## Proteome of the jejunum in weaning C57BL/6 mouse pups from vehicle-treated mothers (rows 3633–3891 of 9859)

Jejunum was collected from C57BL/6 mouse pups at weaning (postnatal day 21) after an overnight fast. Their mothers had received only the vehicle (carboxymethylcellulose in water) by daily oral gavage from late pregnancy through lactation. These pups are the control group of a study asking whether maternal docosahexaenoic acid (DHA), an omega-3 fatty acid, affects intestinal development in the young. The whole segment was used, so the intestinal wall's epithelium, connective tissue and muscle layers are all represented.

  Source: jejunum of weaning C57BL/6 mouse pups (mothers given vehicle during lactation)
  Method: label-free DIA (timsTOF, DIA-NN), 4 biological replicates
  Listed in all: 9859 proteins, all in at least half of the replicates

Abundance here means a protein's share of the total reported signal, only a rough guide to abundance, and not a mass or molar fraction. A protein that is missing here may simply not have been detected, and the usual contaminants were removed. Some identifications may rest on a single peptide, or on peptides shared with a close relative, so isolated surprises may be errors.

Ubiquitin-protein ligase E3C (Ube3c): 35 ppm; Cyclic AMP-responsive element-binding protein 1 (Creb1): 35 ppm; E3 ubiquitin-protein ligase BRE1B (Rnf40): 35 ppm; Selenide, water dikinase 2 (Sephs2): 35 ppm; Rho GTPase-activating protein 5 (Arhgap5): 35 ppm; Ubiquitin-like modifier-activating enzyme ATG7 (Atg7): 35 ppm; T-cell antigen CD7 (Cd7): 35 ppm, detected in 3 of 4; Molybdenum cofactor sulfurase (Mocos): 35 ppm; Sphingomyelin phosphodiesterase 3 (Smpd3): 35 ppm; Conserved oligomeric Golgi complex subunit 8 (Cog8): 35 ppm; Heat shock 70 kDa protein 12A (Hspa12a): 35 ppm; Eukaryotic initiation factor 4A-II (Eif4a2): 35 ppm; Tubulin gamma-1 chain (Tubg1): 35 ppm.
Aquaporin-1 (Aqp1): 35 ppm; Cytosolic iron-sulfur assembly component 3 (Ciao3): 35 ppm; Nucleolar complex protein 4 homolog (Noc4l): 35 ppm; Deubiquitinase OTUD6B (Otud6b): 35 ppm; AT-rich interactive domain-containing protein 1A (Arid1a): 35 ppm; Bridging integrator 3 (Bin3): 35 ppm; Stromal membrane-associated protein 2 (Smap2): 34 ppm; Large ribosomal subunit protein uL30m (Mrpl30): 34 ppm; tRNA (uracil-5-)-methyltransferase homolog A (Trmt2a): 34 ppm; RNA-binding protein PNO1 (Pno1): 34 ppm; LIM domain-containing protein 1 (Limd1): 34 ppm; Acyl-CoA dehydrogenase family member 10 (Acad10): 34 ppm; Programmed cell death protein 2 (Pdcd2): 34 ppm.
SPRY domain-containing protein 7 (Spryd7): 34 ppm; Multidrug resistance-associated protein 1 (Abcc1): 34 ppm; Ran-binding protein 3 (Ranbp3): 34 ppm; SHC-transforming protein 1 (Shc1): 34 ppm; Protein FAM241B (Fam241b): 34 ppm; cGMP-specific 3',5'-cyclic phosphodiesterase (Pde5a): 34 ppm; V-type proton ATPase 116 kDa subunit a 2 (Atp6v0a2): 34 ppm; Cullin-4A (Cul4a): 34 ppm; 1-phosphatidylinositol 4,5-bisphosphate phosphodiesterase gamma-2 (Plcg2): 34 ppm; Ribosome biogenesis protein BRX1 homolog (Brix1): 34 ppm; Nuclear transcription factor, X-box binding-like 1 (Nfxl1): 34 ppm; ER membrane protein complex subunit 10 (Emc10): 34 ppm; 1-phosphatidylinositol 4,5-bisphosphate phosphodiesterase delta-1 (Plcd1): 34 ppm.
Sorting nexin-7 (Snx7): 34 ppm; ADP-ribosyl cyclase/cyclic ADP-ribose hydrolase 2 (Bst1): 34 ppm; Large ribosomal subunit protein mL44 (Mrpl44): 34 ppm; Mitochondrial potassium channel ATP-binding subunit (Abcb8): 34 ppm; Cytochrome P450 2B19 (Cyp2b19): 34 ppm; X-ray repair cross-complementing protein 6 (Xrcc6): 34 ppm; 5'-nucleotidase domain-containing protein 1 (Nt5dc1): 34 ppm; Regucalcin (Rgn): 34 ppm; Mitochondrial import inner membrane translocase subunit TIM16 (Pam16): 34 ppm; Mitotic spindle assembly checkpoint protein MAD2A (Mad2l1): 34 ppm; Exosome complex exonuclease RRP42 (Exosc7): 34 ppm; Growth factor receptor-bound protein 7 (Grb7): 34 ppm; Transmembrane 9 superfamily member 1 (Tm9sf1): 34 ppm.
Protein KTI12 homolog (Kti12): 34 ppm; Sorting nexin-27 (Snx27): 34 ppm; GRAM domain-containing protein 2B (Gramd2b): 34 ppm; Rootletin (Crocc): 34 ppm; Transmembrane protein 201 (Tmem201): 34 ppm; AP-3 complex subunit sigma-1 (Ap3s1): 34 ppm; Striatin-3 (Strn3): 34 ppm; Epididymis-specific alpha-mannosidase (Man2b2): 34 ppm; General transcription factor IIF subunit 1 (Gtf2f1): 34 ppm; CAP-Gly domain-containing linker protein 1 (Clip1): 34 ppm; Protein phosphatase 1H (Ppm1h): 34 ppm; Protein 4.1 (Epb41): 34 ppm; Inverted formin-2 (Inf2): 34 ppm.
V-type proton ATPase subunit G 1 (Atp6v1g1): 34 ppm; Eukaryotic translation initiation factor 4E type 2 (Eif4e2): 34 ppm; Tubulin-specific chaperone C (Tbcc): 34 ppm; NTF2-related export protein 1 (Nxt1): 34 ppm; Secreted frizzled-related protein 1 (Sfrp1): 34 ppm; Nucleoplasmin-3 (Npm3): 34 ppm; Vacuolar protein sorting-associated protein 4A (Vps4a): 34 ppm; Craniofacial development protein 1 (Cfdp1): 34 ppm; E3 ubiquitin-protein ligase RNF114 (Rnf114): 34 ppm; Catechol O-methyltransferase domain-containing protein 1 (Comtd1): 34 ppm; Nesprin-1 (Syne1): 34 ppm; Rab3 GTPase-activating protein catalytic subunit (Rab3gap1): 34 ppm; Peptidyl-prolyl cis-trans isomerase-like 3 (Ppil3): 34 ppm.
Anaphase-promoting complex subunit 4 (Anapc4): 34 ppm; Nucleoporin NUP188 (Nup188): 34 ppm; Protein HGH1 homolog (Hgh1): 34 ppm; NADPH:adrenodoxin oxidoreductase, mitochondrial (Fdxr): 34 ppm; 1-acyl-sn-glycerol-3-phosphate acyltransferase epsilon (Agpat5): 34 ppm; Nucleolar protein 4-like (Nol4l): 34 ppm; Protein JTB (Jtb): 34 ppm; CAAX prenyl protease 1 homolog (Zmpste24): 34 ppm; E3 ubiquitin-protein ligase MARCHF5 (Marchf5): 34 ppm; Small ribosomal subunit protein uS14m (Mrps14): 34 ppm; COMM domain-containing protein 5 (Commd5): 34 ppm; Polyribonucleotide 5'-hydroxyl-kinase Clp1 (Clp1): 34 ppm; Solute carrier family 7 member 14 (Slc7a14): 34 ppm.
LIM domain kinase 2 (Limk2): 34 ppm; Tyrosine-protein phosphatase non-receptor type 23 (Ptpn23): 34 ppm; [Pyruvate dehydrogenase (acetyl-transferring)] kinase isozyme 1, mitochondrial (Pdk1): 34 ppm; Phosphatidylinositol 4-kinase type 2-beta (Pi4k2b): 34 ppm; VIP peptides (Vip): 34 ppm; Semaphorin-4B (Sema4b): 34 ppm; Protein virilizer homolog (Virma): 34 ppm; Sickle tail protein (Skt): 34 ppm; Protein regulator of cytokinesis 1 (Prc1): 34 ppm; Methionine--tRNA ligase, mitochondrial (Mars2): 34 ppm; Serine/threonine-protein kinase MRCK gamma (Cdc42bpg): 34 ppm; Synaptosomal-associated protein 29 (Snap29): 34 ppm; DNA primase large subunit (Prim2): 34 ppm.
Sialidase-1 (Neu1): 34 ppm; Large ribosomal subunit protein uL1m (Mrpl1): 34 ppm; Golgin subfamily A member 3 (Golga3): 33 ppm; Cadherin-13 (Cdh13): 33 ppm; Interferon-induced protein with tetratricopeptide repeats 2 (Ifit2): 33 ppm; Bystin (Bysl): 33 ppm; Prolyl-tRNA synthetase associated domain-containing protein 1 (Prorsd1): 33 ppm; Transcription factor BTF3 homolog 4 (Btf3l4): 33 ppm; Large ribosomal subunit protein bL32m (Mrpl32): 33 ppm; Calpain-13 (Capn13): 33 ppm; Transmembrane protein 87A (Tmem87a): 33 ppm; BMS1 homolog, ribosome assembly protein (Yeast) (Bms1): 33 ppm; Spermatid perinuclear RNA-binding protein (Strbp): 33 ppm.
Protein odr-4 homolog (Odr4): 33 ppm; RNA-binding protein 7 (Rbm7): 33 ppm; Biotinidase (Btd): 33 ppm; Superkiller complex protein 3 (Skic3): 33 ppm; AHNAK nucleoprotein 2 (Ahnak2): 33 ppm; Exocyst complex component 1 (Exoc1): 33 ppm; Elongator complex protein 1 (Elp1): 33 ppm; BAG family molecular chaperone regulator 2 (Bag2): 33 ppm; Transmembrane emp24 domain-containing protein 5 (Tmed5): 33 ppm; Zinc finger and BTB domain-containing protein 7B (Zbtb7b): 33 ppm; Transmembrane protein 14C (Tmem14c): 33 ppm; Dolichyl pyrophosphate Glc1Man9GlcNAc2 alpha-1,3-glucosyltransferase (Alg8): 33 ppm; RNA-binding protein 28 (Rbm28): 33 ppm.
Numb-like protein (Numbl): 33 ppm; Leucine-rich repeat and calponin homology domain-containing protein 1 (Lrch1): 33 ppm; Periodic tryptophan protein 1 homolog (Pwp1): 33 ppm; 5'-3' exoribonuclease 1 (Xrn1): 33 ppm; Ribulose-phosphate 3-epimerase (Rpe): 33 ppm; tRNA-splicing endonuclease subunit Sen34 (Tsen34): 33 ppm; Cyclin-dependent kinase 2 (Cdk2): 33 ppm; Serine/threonine-protein kinase PRP4 homolog (Prp4k): 33 ppm; Dual specificity mitogen-activated protein kinase kinase 3 (Map2k3): 33 ppm; Receptor-type tyrosine-protein phosphatase alpha (Ptpra): 33 ppm; Dedicator of cytokinesis protein 11 (Dock11): 33 ppm; HBS1-like protein (Hbs1l): 33 ppm; Thyroid hormone receptor interactor 11 (Trip11): 33 ppm.
Ribosome production factor 2 homolog (Rpf2): 33 ppm; RNA-binding protein 27 (Rbm27): 33 ppm; Protein SCO1 homolog, mitochondrial (Sco1): 33 ppm; Papilin (Papln): 33 ppm; RNA polymerase-associated protein CTR9 homolog (Ctr9): 33 ppm; Protein O-mannosyl-transferase TMTC3 (Tmtc3): 33 ppm; Glutamate--cysteine ligase catalytic subunit (Gclc): 33 ppm; SH2/SH3 adapter protein Nck1 (Nck1): 33 ppm; Disks large homolog 3 (Dlg3): 33 ppm; Epoxide hydrolase 1 (Ephx1): 33 ppm; Nucleoporin SEH1 (Seh1l): 33 ppm; Striatin-interacting protein 1 (Strip1): 33 ppm; Cytochrome c oxidase assembly factor 6 homolog (Coa6): 33 ppm.
Phosphatidylinositol-glycan-specific phospholipase D (Gpld1): 33 ppm; Nesprin-2 (Syne2): 33 ppm; Ceramide synthase 6 (Cers6): 33 ppm; MAGUK p55 subfamily member 7 (Mpp7): 33 ppm; Intraflagellar transport protein 22 homolog (Ift22): 33 ppm; F-box-like/WD repeat-containing protein TBL1X (Tbl1x): 33 ppm; Methyl-CpG-binding protein 2 (Mecp2): 33 ppm; Glutaredoxin-2, mitochondrial (Glrx2): 33 ppm; Disco-interacting protein 2 homolog B (Dip2b): 33 ppm; Serine/threonine-protein kinase WNK1 (Wnk1): 33 ppm; Tubulin alpha chain-like 3 (Tubal3): 33 ppm; Pleckstrin homology domain-containing family O member 2 (Plekho2): 33 ppm; N-alpha-acetyltransferase 40 (Naa40): 33 ppm.
Ubiquitin-like modifier-activating enzyme 5 (Uba5): 33 ppm; Lanosterol synthase (Lss): 33 ppm; N-acetyltaurine hydrolase (Pter): 33 ppm; Type 2 lactosamine alpha-2,3-sialyltransferase (St3gal6): 33 ppm; 1,4-alpha-glucan-branching enzyme (Gbe1): 33 ppm; Prenylated Rab acceptor protein 1 (Rabac1): 33 ppm; Acetyl-CoA carboxylase 1 (Acaca): 33 ppm; Transmembrane protein 126A (Tmem126a): 33 ppm; ADP-ribose glycohydrolase OARD1 (Oard1): 32 ppm; Peptidylprolyl isomerase domain and WD repeat-containing protein 1 (Ppwd1): 32 ppm; Serine beta-lactamase-like protein LACTB, mitochondrial (Lactb): 32 ppm; Small ribosomal subunit protein bS18m (Mrps18c): 32 ppm; Plasma alpha-L-fucosidase (Fuca2): 32 ppm.
E3 ubiquitin-protein ligase RBX1 (Rbx1): 32 ppm; Bifunctional methylenetetrahydrofolate dehydrogenase/cyclohydrolase, mitochondrial (Mthfd2): 32 ppm; Phosphatidylinositol 3-kinase catalytic subunit type 3 (Pik3c3): 32 ppm; Pirin (Pir): 32 ppm; Thioredoxin reductase 2, mitochondrial (Txnrd2): 32 ppm; Serine/threonine-protein phosphatase 6 regulatory subunit 1 (Ppp6r1): 32 ppm; Serine protease inhibitor Kazal-type 1 (Spink1): 32 ppm; Alpha-(1,3)-fucosyltransferase 4 (Fut4): 32 ppm; DCC-interacting protein 13-alpha (Appl1): 32 ppm; Adipocyte enhancer-binding protein 1 (Aebp1): 32 ppm; Ras-related protein Rab-5B (Rab5b): 32 ppm; Histone-lysine N-methyltransferase 2D (Kmt2d): 32 ppm; V-type proton ATPase subunit a (Tcirg1): 32 ppm.
Peroxisomal biogenesis factor 19 (Pex19): 32 ppm; Filamin A-interacting protein 1-like (Filip1l): 32 ppm; Actin nucleation-promoting factor WASL (Wasl): 32 ppm; Protein GPR108 (Gpr108): 32 ppm; Alpha-1,3/1,6-mannosyltransferase ALG2 (Alg2): 32 ppm; Cell division cycle protein 23 homolog (Cdc23): 32 ppm; Exportin-4 (Xpo4): 32 ppm; Band 4.1-like protein 5 (Epb41l5): 32 ppm; MICOS complex subunit Mic25 (Chchd6): 32 ppm; Polymerase delta-interacting protein 3 (Poldip3): 32 ppm; Mitochondrial inner membrane m-AAA protease component paraplegin (Spg7): 32 ppm; Exocyst complex component 8 (Exoc8): 32 ppm; Protein mono-ADP-ribosyltransferase PARP3 (Parp3): 32 ppm.
E3 ubiquitin-protein ligase TRIM34A (Trim34a): 32 ppm; Intercellular adhesion molecule 2 (Icam2): 32 ppm; TBC1 domain family member 8B (Tbc1d8b): 32 ppm; Transmembrane protein 254 (Tmem254): 32 ppm; ER membrane protein complex subunit 5 (Mmgt1): 32 ppm; Cystatin-C (Cst3): 32 ppm; Rho GDP-dissociation inhibitor 2 (Arhgdib): 32 ppm; Integrator complex subunit 5 (Ints5): 32 ppm; Chromodomain-helicase-DNA-binding protein 1-like (Chd1l): 32 ppm; DDB1- and CUL4-associated factor 11 (Dcaf11): 32 ppm; Zinc finger MIZ domain-containing protein 1 (Zmiz1): 32 ppm; Large ribosomal subunit protein uL10m (Mrpl10): 32 ppm; Interferon-activable protein 204 (Ifi204): 32 ppm.
CGG triplet repeat-binding protein 1 (Cggbp1): 32 ppm; Phosphatidylinositol-3,5-bisphosphate 3-phosphatase MTMR2 (Mtmr2): 32 ppm; Lymphocyte antigen 75 (Ly75): 32 ppm; Interleukin-1 receptor-associated kinase 4 (Irak4): 32 ppm; Cysteine sulfinic acid decarboxylase (Csad): 32 ppm; Inositol-tetrakisphosphate 1-kinase (Itpk1): 32 ppm; Proteasome maturation protein (Pomp): 32 ppm; Serine/threonine-protein kinase Nek9 (Nek9): 32 ppm; Calpastatin (Cast): 32 ppm; H-2 class II histocompatibility antigen, A-U beta chain (P06344): 32 ppm; RNA polymerase II subunit A C-terminal domain phosphatase (Ctdp1): 32 ppm; LanC-like protein 2 (Lancl2): 32 ppm; Protein pelota homolog (Pelo): 32 ppm.
Protein LLP homolog (Llph): 32 ppm; Large ribosomal subunit protein uL30-like 1 (Rpl7l1): 32 ppm; Glycogenin-1 (Gyg1): 32 ppm; FUN14 domain-containing protein 2 (Fundc2): 32 ppm; Protein-lysine N-trimethyltransferase SMYD5 (Smyd5): 32 ppm; Ubiquitin carboxyl-terminal hydrolase 8 (Usp8): 32 ppm; ATP-binding cassette sub-family G member 5 (Abcg5): 32 ppm; V-type proton ATPase subunit D (Atp6v1d): 32 ppm; Carotenoid-cleaving dioxygenase, mitochondrial (Bco2): 31 ppm; Bcl-2-like protein 13 (Bcl2l13): 31 ppm; Metastasis-associated protein MTA3 (Mta3): 31 ppm; Probable rRNA-processing protein EBP2 (Ebna1bp2): 31 ppm; Ribosomal protein S6 kinase alpha-4 (Rps6ka4): 31 ppm.
Neuroblastoma amplified sequence (Nbas): 31 ppm; Soluble calcium-activated nucleotidase 1 (Cant1): 31 ppm; Nucleolar protein 11 (Nol11): 31 ppm; Liprin-beta-1 (Ppfibp1): 31 ppm; Immunoglobulin kappa variable 1-110 (Igkv1-110): 31 ppm; Ubiquilin-2 (Ubqln2): 31 ppm; Protein FAM114A2 (Fam114a2): 31 ppm; tRNA methyltransferase 10 homolog C (Trmt10c): 31 ppm; tRNA methyltransferase 10 homolog A (Trmt10a): 31 ppm; Coiled-coil domain-containing protein 93 (Ccdc93): 31 ppm; SWI/SNF-related matrix-associated actin-dependent regulator of chromatin subfamily A member 2 (Smarca2): 31 ppm; ATP-dependent RNA helicase DDX54 (Ddx54): 31 ppm.